## Gallus gallus RPL7 (Large ribosomal subunit protein uL30)

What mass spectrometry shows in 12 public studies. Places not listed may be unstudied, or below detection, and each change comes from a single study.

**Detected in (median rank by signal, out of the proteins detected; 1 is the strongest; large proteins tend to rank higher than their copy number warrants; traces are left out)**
- DF-1 cells (Gallus gallus with Infectious bursal disease virus) — rank 78 of 2900 (1 study)
- midbrain — rank 120 of 5800 (1 study)
- embryonic fibroblasts — rank 77 of 2300 (1 study)
- DF-1 cells — rank 100 of 2800 (1 study)
- upper beak epithelium — rank 75 of 1500 (1 study)
- egg tooth — rank 74 of 1400 (1 study)
- DT40 cells — rank 140 of 5100 (2 studies, 42 to 240)
- liver — rank 170 of 3300 (2 studies, 97 to 250)
- skeletal muscle — rank 110 of 1000 (1 study)
- brain — rank 530 of 6300 (1 study)
- breast muscle — rank 380 of 1300 (1 study)
- bursa of Fabricius (Gallus gallus with Reticuloendotheliosis virus) — rank 900 of 5600 (1 study)

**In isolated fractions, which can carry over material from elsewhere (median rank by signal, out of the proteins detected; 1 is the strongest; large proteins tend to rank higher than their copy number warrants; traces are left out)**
- DT40 cells, chromatin — rank 370 of 4200 (1 study)

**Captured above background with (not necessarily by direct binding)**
- anti-GFP pull-down of PCM1-GFP vs IgG control pull-down, in CEP152 knockout cells [pull-downs of centriolar satellites from sucrose gradient fractions of chicken CEP152 knockout DT40 cells expressing PCM1-GFP]: quantified only in anti-GFP PCM1 (n=3)

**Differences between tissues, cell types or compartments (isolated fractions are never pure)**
- migrasomes (collagen) vs cell body [Gallus gallus embryo cells]: 2.4-fold higher (n=3)
- migrasomes (trypsin) vs cell body [Gallus gallus embryo cells]: 2.2-fold higher (n=2)